**ABI2, Abl interactor 2, Sus scrofa**

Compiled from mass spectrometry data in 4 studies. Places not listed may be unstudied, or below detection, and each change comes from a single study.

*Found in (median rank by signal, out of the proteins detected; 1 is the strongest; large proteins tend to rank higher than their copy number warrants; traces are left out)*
  caudate nucleus; rank 570 of 5100 (1 study)
  cerebral cortex; rank 590 of 4600 (1 study)
  pituitary gland; rank 1800 of 6400 (1 study)
  pancreas; rank 3000 of 6900 (1 study)
  anterior pituitary cells; rank 3900 of 6400 (1 study)